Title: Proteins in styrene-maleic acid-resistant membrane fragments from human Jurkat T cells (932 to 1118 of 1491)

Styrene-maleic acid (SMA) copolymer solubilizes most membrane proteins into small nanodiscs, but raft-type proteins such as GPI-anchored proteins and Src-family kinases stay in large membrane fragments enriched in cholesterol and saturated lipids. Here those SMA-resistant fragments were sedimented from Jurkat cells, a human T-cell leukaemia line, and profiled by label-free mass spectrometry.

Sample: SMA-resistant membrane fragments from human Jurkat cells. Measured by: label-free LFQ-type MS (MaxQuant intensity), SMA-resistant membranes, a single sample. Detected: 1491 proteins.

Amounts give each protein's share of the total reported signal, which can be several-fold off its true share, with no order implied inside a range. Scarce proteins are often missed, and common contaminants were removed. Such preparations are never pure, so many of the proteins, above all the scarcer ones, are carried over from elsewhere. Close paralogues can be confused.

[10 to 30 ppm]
IGL c560_light_IGKV1-5_IGKJ3 (A0A5C2G943); Arf-GAP with coiled-coil, ANK repeat and PH domain-containing protein 1 (ACAP1) [Q15027]; Aconitate hydratase, mitochondrial (ACO2) [Q99798]; Disintegrin and metalloproteinase domain-containing protein 10 (ADAM10) [O14672]; Double-stranded RNA-specific adenosine deaminase (ADAR) [P55265]; Adenylosuccinate lyase (ADSL) [P30566]; Acylglycerol kinase, mitochondrial (AGK) [Q53H12]; Type-1 angiotensin II receptor-associated protein (AGTRAP) [Q6RW13]; Apoptosis-inducing factor 1, mitochondrial (AIFM1) [O95831]; Aminoacyl tRNA synthase complex-interacting multifunctional protein 1 (AIMP1) [Q12904]; Aminoacyl tRNA synthase complex-interacting multifunctional protein 2 (AIMP2) [Q13155]; AH receptor-interacting protein (AIP) [O00170]; Adenylate kinase 2, mitochondrial (AK2) [P54819]; Annexin A7 (ANXA7) [P20073]; Apolipoprotein D (APOD) [P05090]; Actin-related protein 2/3 complex subunit 1B (ARPC1B) [O15143]; Actin-related protein 2/3 complex subunit 2 (ARPC2) [O15144]; Actin-related protein 2/3 complex subunit 5 (ARPC5) [O15511]; Pentatricopeptide repeat-containing protein 1, mitochondrial (ATP5MF-PTCD1) [G3V325]; ATP synthase F(0) complex subunit g, mitochondrial (ATP5MG) [O75964]; ATP synthase peripheral stalk subunit b, mitochondrial (ATP5PB) [P24539].
ATP synthase subunit a (ATP6) [C9D6E1]; Transcriptional regulator ATRX (ATRX) [P46100]; Bcl-2-associated transcription factor 1 (BCLAF1) [Q9NYF8]; BolA-like protein 2 (BOLA2) [Q9H3K6]; Transcription factor BTF3 (BTF3) [P20290]; Tyrosine-protein kinase BTK (BTK) [Q06187]; Uncharacterized protein C1orf21 (C1orf21) [Q9H246]; Splicing factor C9orf78 (C9orf78) [Q9NZ63]; Carbonic anhydrase 6 (CA6) [P23280]; T-cell surface antigen CD2 (CD2) [P06729]; Cell division cycle 5-like protein (CDC5L) [Q99459]; MICOS complex subunit MIC19 (CHCHD3) [Q9NX63]; Chromodomain-helicase-DNA-binding protein 4 (CHD4) [Q14839]; Charged multivesicular body protein 1a (CHMP1A) [Q9HD42]; Cysteine and histidine-rich domain-containing protein 1 (CHORDC1) [Q9UHD1]; H(+)/Cl(-) exchange transporter 6 (CLCN6) [P51797]; Clusterin (CLU) [P10909]; CCHC-type zinc finger nucleic acid binding protein (CNBP) [P62633]; Cytosolic non-specific dipeptidase (CNDP2) [Q96KP4]; Collagen alpha-2(I) chain (COL1A2) [P08123]; COP9 signalosome complex subunit 2 (COPS2) [P61201].
Cleavage and polyadenylation specificity factor subunit 7 (CPSF7) [Q8N684]; Tyrosine-protein kinase CSK (CSK) [P41240]; Cystatin-M (CST6) [Q15828]; Cleavage stimulation factor subunit 2 (CSTF2) [P33240]; Protein CutA (CUTA) [O60888]; Cytochrome b5 (CYB5A) [P00167]; Cytoplasmic FMR1-interacting protein 2 (CYFIP2) [Q96F07]; ATP-dependent RNA helicase DDX18 (DDX18) [Q9NVP1]; DnaJ homolog subfamily C member 9 (DNAJC9) [Q8WXX5]; Dedicator of cytokinesis protein 7 (DOCK7) [Q96N67]; Dynein light chain 1, cytoplasmic (DYNLL1) [P63167]; Eukaryotic translation initiation factor 3 subunit C (EIF3C/EIF3CL) [Q99613]; Eukaryotic translation initiation factor 3 subunit D (EIF3D) [O15371]; Eukaryotic translation initiation factor 3 subunit G (EIF3G) [O75821]; Eukaryotic translation initiation factor 4B (EIF4B) [P23588]; Eukaryotic translation initiation factor 4 gamma 2 (EIF4G2) [P78344]; Eukaryotic translation initiation factor 5B (EIF5B) [O60841]; Engulfment and cell motility protein 1 (ELMO1) [Q92556]; ER membrane protein complex subunit 1 (EMC1) [Q8N766]; ERO1-like protein alpha (ERO1A) [Q96HE7]; Electron transfer flavoprotein subunit alpha, mitochondrial (ETFA) [P13804].
Protein FAM98B (FAM98B) [Q52LJ0]; Tyrosine-protein kinase Fgr (FGR) [P09769]; Pre-mRNA 3'-end-processing factor FIP1 (FIP1L1) [Q6UN15]; Peptidyl-prolyl cis-trans isomerase FKBP8 (FKBP8) [Q14318]; Protein flightless-1 homolog (FLII) [Q13045]; pre-rRNA 2'-O-ribose RNA methyltransferase FTSJ3 (FTSJ3) [Q8IY81]; 1,4-alpha-glucan-branching enzyme (GBE1) [Q04446]; Rab GDP dissociation inhibitor alpha (GDI1) [P31150]; Growth hormone-inducible transmembrane protein (GHITM) [Q9H3K2]; GTPase IMAP family member 5 (GIMAP5) [Q96F15]; Glutaredoxin-3 (GLRX3) [O76003]; Golgi SNAP receptor complex member 1 (GOSR1) [O95249]; Glutathione S-transferase Mu 1 (GSTM1) [P09488]; Glutathione S-transferase omega-1 (GSTO1) [P78417]; Histone H3.2 (H3C15) [Q71DI3]; Histone acetyltransferase type B catalytic subunit (HAT1) [O14929]; Hematopoietic lineage cell-specific protein (HCLS1) [P14317]; Beta-hexosaminidase subunit beta (HEXB) [P07686]; Heterogeneous nuclear ribonucleoprotein A0 (HNRNPA0) [Q13151]; Isocitrate dehydrogenase [NAD] subunit beta, mitochondrial (IDH3B) [O43837]; Integrin alpha-4 (ITGA4) [P13612].
Tyrosine-protein kinase ITK/TSK (ITK) [Q08881]; Jupiter microtubule associated homolog 2 (JPT2) [Q9H910]; Keratin, type II cytoskeletal 8 (KRT8) [P05787]; Leucine--tRNA ligase, cytoplasmic (LARS1) [Q9P2J5]; Galectin-3 (LGALS3) [P17931]; Vesicular integral-membrane protein VIP36 (LMAN2) [Q12907]; Leishmanolysin-like peptidase (LMLN) [Q96KR4]; Lanosterol synthase (LSS) [P48449]; Protein mago nashi homolog 2 (MAGOHB) [Q96A72]; Glutathione S-transferase 3, mitochondrial (MGST3) [O14880]; Proliferation marker protein Ki-67 (MKI67) [P46013]; Unconventional myosin-Ib (MYO1B) [O43795]; Nicotinamide phosphoribosyltransferase (NAMPT) [P43490]; RNA cytidine acetyltransferase (NAT10) [Q9H0A0]; Nucleolar protein 56 (NOP56) [O00567]; NPC intracellular cholesterol transporter 1 (NPC1) [O15118]; Neuroplastin (NPTN) [Q9Y639]; NSFL1 cofactor p47 (NSFL1C) [Q9UNZ2]; Obg-like ATPase 1 (OLA1) [Q9NTK5]; Prolyl 4-hydroxylase subunit alpha-1 (P4HA1) [P13674]; Pannexin-1 (PANX1) [Q96RD7].
28 kDa heat- and acid-stable phosphoprotein (PDAP1) [Q13442]; Programmed cell death protein 5 (PDCD5) [O14737]; Phosphoribosylformylglycinamidine synthase (PFAS) [O15067]; Prefoldin subunit 6 (PFDN6) [O15212]; ATP-dependent 6-phosphofructokinase, platelet type (PFKP) [Q01813]; Perilipin-3 (PLIN3) [O60664]; Pinin (PNN) [Q9H307]; Polymerase delta-interacting protein 3 (POLDIP3) [Q9BY77]; Protein phosphatase 1G (PPM1G) [O15355]; Serine/threonine-protein phosphatase 5 (PPP5C) [P53041]; Palmitoyl-protein thioesterase 1 (PPT1) [P50897]; Salivary acidic proline-rich phosphoprotein 1/2 (PRH1) [P02810]; Protein arginine N-methyltransferase 5 (PRMT5) [O14744]; PC4 and SFRS1-interacting protein (PSIP1) [O75475]; 26S proteasome regulatory subunit 7 (PSMC2) [P35998]; 26S proteasome regulatory subunit 10B (PSMC6) [P62333]; 26S proteasome non-ATPase regulatory subunit 1 (PSMD1) [Q99460]; 26S proteasome non-ATPase regulatory subunit 14 (PSMD14) [O00487]; Proteasome activator complex subunit 3 (PSME3) [P61289]; Poly(U)-binding-splicing factor PUF60 (PUF60) [Q9UHX1]; Glutamine--tRNA ligase (QARS1) [P47897].
Ras-related protein Rab-35 (RAB35) [Q15286]; Ras-related protein Rab-9B (RAB9B) [Q9NP90]; Arginine--tRNA ligase, cytoplasmic (RARS1) [P54136]; RNA-binding protein 4 (RBM4) [Q9BWF3]; Ribonuclease H2 subunit B (RNASEH2B) [Q5TBB1]; Rho-associated protein kinase 1 (ROCK1) [Q13464]; Protein XRP2 (RP2) [O75695]; Ribosomal protein eL42-like (RPL36AL/RPL36A) [Q969Q0]; Ribosomal L1 domain-containing protein 1 (RSL1D1) [O76021]; Runt-related transcription factor 1 (RUNX1) [Q01196]; Protein S100-A11 (S100A11) [P31949]; SUMO-activating enzyme subunit 1 (SAE1) [Q9UBE0]; Protein SEC13 homolog (SEC13) [P55735]; Protein transport protein Sec24C (SEC24C) [P53992]; P-selectin glycoprotein ligand 1 (SELPLG) [Q14242]; Serpin A12 (SERPINA12) [Q8IW75]; Sideroflexin-1 (SFXN1) [Q9H9B4]; Sideroflexin-3 (SFXN3) [Q9BWM7]; Superkiller complex protein 3 (SKIC3) [Q6PGP7]; Solute carrier family 12 member 2 (SLC12A2) [P55011]; Solute carrier family 35 member E1 (SLC35E1) [Q96K37].
Solute carrier family 35 member F2 (SLC35F2) [Q8IXU6]; Structural maintenance of chromosomes protein 1A (SMC1A) [Q14683]; U5 small nuclear ribonucleoprotein 40 kDa protein (SNRNP40) [Q96DI7]; U1 small nuclear ribonucleoprotein 70 kDa (SNRNP70) [P08621]; U1 small nuclear ribonucleoprotein A (SNRPA) [P09012]; U2 small nuclear ribonucleoprotein B'' (SNRPB2) [P08579]; Serine/arginine repetitive matrix protein 1 (SRRM1) [Q8IYB3]; Serrate RNA effector molecule homolog (SRRT) [Q9BXP5]; Serine/arginine-rich splicing factor 11 (SRSF11) [Q05519]; Serine/arginine-rich splicing factor 6 (SRSF6) [Q13247]; Single-stranded DNA-binding protein, mitochondrial (SSBP1) [Q04837]; Serine-threonine kinase receptor-associated protein (STRAP) [Q9Y3F4]; Dolichyl-diphosphooligosaccharide--protein glycosyltransferase subunit STT3B (STT3B) [Q8TCJ2]; Syntaxin-4 (STX4) [Q12846]; Syntaxin-6 (STX6) [O43752]; TATA-binding protein-associated factor 2N (TAF15) [Q92804]; TBC1 domain family member 15 (TBC1D15) [Q8TC07]; Telomeric repeat-binding factor 2-interacting protein 1 (TERF2IP) [Q9NYB0]; DNA topoisomerase 2-beta (TOP2B) [Q02880]; Tripeptidyl-peptidase 1 (TPP1) [O14773]; M1-specific T cell receptor beta chain (TRB/TRBC1/TRBC2) [P0DSE2].
Twinfilin-2 (TWF2) [Q6IBS0]; Thioredoxin domain-containing protein 17 (TXNDC17) [Q9BRA2]; Thioredoxin reductase 1, cytoplasmic (TXNRD1) [Q16881]; SUMO-activating enzyme subunit 2 (UBA2) [Q9UBT2]; SUMO-conjugating enzyme UBC9 (UBE2I) [P63279]; Ubiquitin-conjugating enzyme E2 L3 (UBE2L3) [P68036]; Ubiquitin-conjugating enzyme E2 variant 1 (UBE2V1) [Q13404]; Regulator of nonsense transcripts 1 (UPF1) [Q92900]; Ubiquitin carboxyl-terminal hydrolase 14 (USP14) [P54578]; Ubiquitin carboxyl-terminal hydrolase 7 (USP7) [Q93009]; Vesicle-associated membrane protein 3 (VAMP3) [Q15836]; Prefoldin subunit 3 (VBP1) [P61758]; Vacuolar protein sorting-associated protein 35 (VPS35) [Q96QK1]; Vacuolar protein sorting-associated protein 4B (VPS4B) [O75351]; Vesicle transport through interaction with t-SNAREs homolog 1A (VTI1A) [Q96AJ9]; Exportin-1 (XPO1) [O14980]; Tyrosine--tRNA ligase, cytoplasmic (YARS1) [P54577]; Palmitoyltransferase ZDHHC5 (ZDHHC5) [Q9C0B5]; Zinc finger Ran-binding domain-containing protein 2 (ZRANB2) [O95218].